Title: SCAI, Protein SCAI, Sus scrofa

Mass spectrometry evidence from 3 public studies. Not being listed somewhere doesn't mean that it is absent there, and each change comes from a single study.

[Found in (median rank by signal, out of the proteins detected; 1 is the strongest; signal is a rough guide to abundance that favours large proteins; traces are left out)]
• caudate nucleus: rank 1600 of 5100 (1 study)
• cerebral cortex: rank 1600 of 4600 (1 study)
• pancreatic ductal organoids: rank 3200 of 8300 (1 study)
• pituitary gland: rank 3400 of 6400 (1 study)